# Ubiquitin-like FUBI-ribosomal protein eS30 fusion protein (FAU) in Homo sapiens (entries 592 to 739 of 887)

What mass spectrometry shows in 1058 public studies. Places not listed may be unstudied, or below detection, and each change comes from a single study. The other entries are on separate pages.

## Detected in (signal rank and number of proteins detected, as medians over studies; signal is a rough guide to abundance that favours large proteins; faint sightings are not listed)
tumor: rank 3800 of 6200 (1 study)
iPSC-derived neuronal cells: rank 4200 of 7600 (1 study)
HCCLM3 cells: rank 3800 of 5800 (1 study)
NCI-H1568 cells: rank 4300 of 7200 (1 study)
colorectal cancer organoids: rank 4100 of 6300 (2 studies, 3900 to 4400)
urothelial cells (Homo sapiens with BK polyomavirus): rank 4700 of 7500 (1 study)
urothelial cells: rank 4800 of 7500 (1 study)
renal proximal tubular epithelial cells (Homo sapiens with BK polyomavirus): rank 4900 of 7500 (1 study)
osteosarcoma cells: rank 4800 of 7100 (1 study)
renal proximal tubular epithelial cells: rank 5000 of 7500 (1 study)
prefrontal cortex: rank 5300 of 8500 (1 study)
OCI-Ly1 cells: rank 5200 of 7900 (1 study)
KBM-7 cells: rank 5200 of 7500 (1 study)

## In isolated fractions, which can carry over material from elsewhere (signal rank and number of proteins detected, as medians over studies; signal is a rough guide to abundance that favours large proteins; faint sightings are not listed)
BLaER1 cells, chromatin: rank 51 of 4800 (1 study)
MDA-MB-231 cells, perchloric acid-soluble fraction: rank 30 of 540 (1 study)
HEK293 cells, Sarkosyl-soluble fraction: rank 78 of 3300 (1 study)
BEAS-2B cells, cytoplasm: rank 84 of 3800 (1 study)
SK-N-AS cells, plasma membrane: rank 95 of 4400 (1 study)
NGP cells, plasma membrane: rank 110 of 5500 (1 study)
iPSC-derived cardiac fibroblast matrix, decellularized extracellular matrix: rank 110 of 5700 (1 study)
HEK293F cells, sucrose cushion pellet: rank 69 of 2000 (1 study)
UL3 cells, acid-soluble proteins: rank 29 of 340 (1 study)
HEK293 cells, polysome fractions 11-20: rank 81 of 2300 (1 study)
NLF cells, plasma membrane: rank 110 of 4300 (1 study)
HEK293F cells, microsomes: rank 120 of 3500 (1 study)
umbilical vein endothelial cells, mitochondria (Homo sapiens with Acinetobacter baumannii): rank 110 of 2600 (1 study)
HEK293F cells, cytoplasm: rank 180 of 5700 (1 study)
Huh7 cells, polysomes: rank 74 of 990 (1 study)
Huh7 cells, polysomes (Homo sapiens with Dengue virus): rank 71 of 880 (1 study)
AC16 cells, extracellular vesicles: rank 110 of 2000 (1 study)
Huh7 cells, polysomes (Homo sapiens with Poliovirus): rank 77 of 990 (1 study)
Huh7 cells, polysomes (Homo sapiens with Zika virus): rank 76 of 960 (1 study)
HPDE6-C7 cells, cell-derived extracellular matrix: rank 61 of 570 (1 study)
H9 embryonic stem cells, acid extractome: rank 34 of 110 (1 study)
HEK293T cells, extracellular vesicles: rank 150 of 2100 (2 studies)
T24 cells, extracellular matrix: rank 100 of 880 (1 study)
PANC-1 cells, cell surface: rank 140 of 1400 (1 study)
engineered vascular tissue, ECM-enriched extract (guanidine): rank 360 of 7800 (1 study)
UM-UC-3 cells, extracellular matrix: rank 100 of 650 (1 study)
foreskin fibroblasts, cytoplasm: rank 310 of 5900 (1 study)
Expi293F cells, ribosomes: rank 84 of 410 (1 study)
A549 cells, nucleus: rank 160 of 1500 (1 study)
SK-N-BE(2)-C cells, plasma membrane: rank 320 of 4900 (1 study)
HEK293 cells, extracellular vesicles: rank 130 of 770 (1 study)
coronary artery endothelial cells, nucleus: rank 160 of 1200 (1 study)
J82 cells, extracellular matrix: rank 99 of 430 (1 study)
HEK293F cells, nucleus: rank 350 of 5100 (1 study)
fibroblasts, ribosomes: rank 97 of 400 (1 study)
IMR-90 cells, insoluble fraction: rank 440 of 7300 (1 study)
HEK293F cells, cytosol: rank 290 of 2900 (1 study)
apoptotic bodies, extracellular vesicles: rank 280 of 2200 (1 study)
U2OS cells, microtubule-enriched residue: rank 320 of 2800 (1 study)
U2OS cells, nucleus: rank 260 of 1600 (1 study)
BEAS-2B cells, nucleus: rank 410 of 3600 (1 study)
IMR-5 cells, plasma membrane: rank 470 of 4500 (1 study)
endothelial cells, extracellular vesicles: rank 240 of 1100 (1 study)
HEK293 cells, polysome fractions 9-10: rank 390 of 2900 (1 study)
HD-MB03 cells, nucleus: rank 340 of 2200 (1 study)
liver, microsomes: rank 450 of 3800 (1 study)
lung, insoluble fraction: rank 280 of 1400 (1 study)
HEK293 cells, cytosol: rank 440 of 3500 (1 study)
MDA-MB-231 cells, extracellular vesicles: rank 340 of 1800 (1 study)
K562 cells, mitochondria insoluble fraction: rank 420 of 2700 (1 study)
Jurkat cells, extracellular vesicles: rank 490 of 3600 (1 study)
HCT116 cells, nucleoli: rank 260 of 970 (1 study)
glioblastoma cells, mitochondria-associated membranes: rank 740 of 7500 (1 study)
HEK293 cells, nucleoplasm: rank 520 of 3700 (2 studies, 500 to 550)
foreskin fibroblasts, nucleus: rank 590 of 4500 (1 study)
pancreatic stellate cells, cell surface: rank 370 of 1800 (1 study)
SH-SY5Y cells, plasma membrane: rank 610 of 4600 (1 study)
umbilical vein endothelial cells, mitochondria: rank 490 of 2900 (1 study)
rhabdomyosarcoma cells, membranes: rank 650 of 4500 (1 study)
KG-1a cells, SMA-resistant membranes: rank 510 of 2700 (1 study)
THP-1 macrophages, lipid droplets: rank 400 of 1600 (1 study)
K562 cells, mitochondria soluble fraction: rank 470 of 2200 (1 study)
HEK293T cells, mitochondria: rank 540 of 2800 (2 studies, 350 to 740)
RPE1 cells, DNA-protein cross-links: rank 490 of 2200 (1 study)
U2OS cells, mitochondria-enriched membranes: rank 660 of 3900 (1 study)
iPSC-derived motor neurons, synaptosomes: rank 620 of 3300 (1 study)
MDA-MB-231 cells, cytosol: rank 700 of 4200 (1 study)
HEK293T cells, microsomes: rank 830 of 5600 (1 study)
MIA PaCa-2 cells, membranes: rank 530 of 2300 (1 study)
NCCIT cells, membranes: rank 660 of 3400 (1 study)
HCT116 cells, cytoplasm: rank 650 of 3200 (1 study)
trophectoderm stem cells, nanovesicles: rank 550 of 2100 (1 study)
HEK293 cells, soluble fraction: rank 800 of 4300 (1 study)
MCF7 cells, extracellular vesicles: rank 630 of 2600 (1 study)
induced pluripotent stem cells, mitochondria-enriched membranes: rank 720 of 3300 (1 study)
liver, low-speed pellet: rank 800 of 3600 (1 study)
HAP1 cells, nucleus: rank 650 of 2400 (1 study)
cerebral cortex, microvessels: rank 1000 of 6100 (1 study)
kidney organoids, extracellular matrix: rank 810 of 3500 (1 study)
fibroblasts, mitochondria-enriched membranes: rank 760 of 3100 (1 study)
KE-37 cells, centrosomes: rank 780 of 3000 (1 study)
HCT116 cells, membranes: rank 880 of 3800 (1 study)
HCT116 cells, nucleus: rank 880 of 3500 (1 study)
MDA-MB-231 cells, nucleus: rank 1100 of 4600 (1 study)
kidney organoids, cellular fraction: rank 1200 of 4100 (1 study)
engineered vascular tissue, soluble extract: rank 1900 of 8100 (1 study)
angular gyrus, sarkosyl-insoluble fraction: rank 2200 of 7500 (1 study)

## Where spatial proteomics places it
ribosome: U2OS cells, SGBS adipocytes, THP-1 cells, CFBE41o- cells
high-density nucleosol, including ribosome: HCC827 cells, NCI-H322 cells, U251 cells

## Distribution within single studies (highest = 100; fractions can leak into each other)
haematopoietic and lymphoid cancer cell lines 100, kidney cancer cell lines 90, thyroid cancer cells 80, skin cancer cell lines 72, down to biliary tract cancer cell lines 39
cortical neurons 100, neural progenitor cells 72, induced pluripotent stem cells 11
hepatic stellate cells 100, hepatocytes 79, liver sinusoidal endothelial cells 57, Kupffer cells 25
SD-1 cells 100, EOL-1 cells 94, PLB-985 cells 79, HEL92.1.7 cells 76, down to OCI-AML2 cells 21
SU.86.86 cells 100, KYSE-270 cells 69, TT cells 50, COR-L24 cells 41
NUGC cells 100
fractions of trophectoderm stem cells: whole 100, nanovesicles 77, extracellular vesicles 13
HepG2 cells 100, Hep3B cells 93, Huh7 cells 92, HuH-6 cells 87, down to HLE cells 42
Panc 10.05 cells 100, SW1990 cells 90, AsPC-1 cells 63, PANC-1 cells 5, down to MIA PaCa-2 cells 1
HepG2 cells 100, Hep3B cells 93, Huh7 cells 92, Huh-6 cells 87, down to PH5CM-LTb1 cells 39
pancreatic stellate cells 100, PANC-1 and stellate cell co-culture 14, PANC-1 cells 11
pancreatic stellate cells 100, PANC-1 and stellate cell co-culture 24, PANC-1 cells 21
fractions of HEK293T cells: microsomes 100, SEC61b-positive ER membrane vesicles 44, whole 28

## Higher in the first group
RTCB knockout vs non-targeting control, both pre-treated with interferon alpha — human A549 lung adenocarcinoma cells pre-treated with interferon alpha — 5.2x (n=4)
TGS1 knockdown vs control shRNA — human acute myeloid leukaemia cells — 2.1x (n=3)
EBV infection (2 days) vs uninfected — primary B cells isolated from human peripheral blood and cultured — 1.3x (n=3)
EBV infection (4 days) vs uninfected — primary B cells isolated from human peripheral blood and cultured — 1.5x (n=3)
EBV infection (7 days) vs uninfected — primary B cells isolated from human peripheral blood and cultured — 1.5x (n=3)
triple-negative breast tumor vs matched adjacent non-tumor tissue — surgically resected breast tissue from patients with triple-negative breast cancer — 5.1x (n=9)
Plasmax vs DMEM culture medium — human CRL-1620 brain cancer cells — 1.9x (n=3)
Plasmax vs EMEM culture medium — human CRL-1620 brain cancer cells — 2.1x (n=3)
rosiglitazone vs solvent control — adipocytes differentiated in culture from stromal vascular fraction cells of human subcutaneous adipose tissue — 3.2x (n=7)
TGFB1 (10 ng/mL, 48 h) vs untreated — human HCCLM3 hepatocellular carcinoma cells — 1.6x (n=3)
Httex1 72Q-GFP vs GFP alone — urea-soluble insoluble fraction of human HEK293 cells transfected with huntingtin exon 1 constructs — 4.1x (n=3)
HNF4A DNA-binding domain deletion vs wild type, at day 16 — immature hepatocytes (day 16 of differentiation) derived from human embryonic stem cells — 1.7x (n=4)
50 µM mitragynine (24 h) vs DMSO vehicle — human HT-29 colorectal adenocarcinoma cells — 2x (n=5)
iPSC 201B7 vs parental dermal fibroblasts — human induced pluripotent stem cells 201B7 vs human dermal fibroblasts HDF1388 in culture — 2.2x (n=3)
lesional psoriasis skin vs healthy control skin — laser-microdissected inner epidermis (excluding stratum corneum) of human skin biopsies — 1.6x (n=8)
1000 nM PTN vs untreated — human iPSC-derived microglia-like cells — 1.9x (n=4)
erdafitinib-resistant vs parental — human JMSU1 bladder cancer cells — 1.6x (n=3)
classical Hodgkin lymphoma cells vs small lymphocytic lymphoma cells — laser-microdissected cells from FFPE lymph node tissue of a patient with composite lymphoma — 2.1x (n=4, technical repeats)
stimulation (anti-CD3/CD28, IL-12, IL-18, 18 h) vs IL-2 only — IL-2 expanded human MAIT cells isolated from blood and cultured — 1.5x (n=4)
formalin-fixed paraffin-embedded vs fresh frozen preservation — WHO grade I meningioma tumour tissue from patients — 4.8x (n=8)
neural progenitor cells vs pluripotent stem cells — neural progenitor cells differentiated from human induced pluripotent stem cells vs human induced pluripotent stem cells — 5.6x (n=6)
PDGFB vs DMSO — conditioned medium of human pancreatic stellate cells — 3.2x (n=3)
SHP099 vs DMSO — conditioned medium of human pancreatic stellate cells — 2.6x (n=3)
2 days after wounding vs 1 day after wounding — full-thickness skin biopsies from leg wounds of healthy older adults — 2.4x (n=14)
7 days after wounding vs 1 day after wounding — full-thickness skin biopsies from leg wounds of healthy older adults — 2.4x (n=14)

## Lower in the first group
PeS-9 (4 µM, 48 h) vs DMSO vehicle — human 22Rv1 prostate cancer cells — 1.6x (n=3)
ITM2B knockdown vs control — migrasomes purified from human 786-O renal carcinoma cells — 1.5x (n=3)
dBET6-resistant vs parental — human A1847 ovarian cancer cells — 1.6x (n=4)
actinomycin D + nutlin-3a vs untreated — human A549 lung carcinoma cells (lysate) — 3.6x (n=3)
prototypic OROV BeAn infection vs mock — brain organoids derived from human induced pluripotent stem cells — 3x (n=3)
novel reassortant OROV infection vs mock — brain organoids derived from human induced pluripotent stem cells — 2.2x (n=3)
DZNep vs vehicle, SARS-CoV infected — primary normal human bronchial epithelial cells (NHBE) grown in culture — 1.8x (n=6)
TWS119 (7 µmol/L) vs DMSO — chronically stimulated human primary CD8+ T cells expanded in culture — 5.4x (n=3)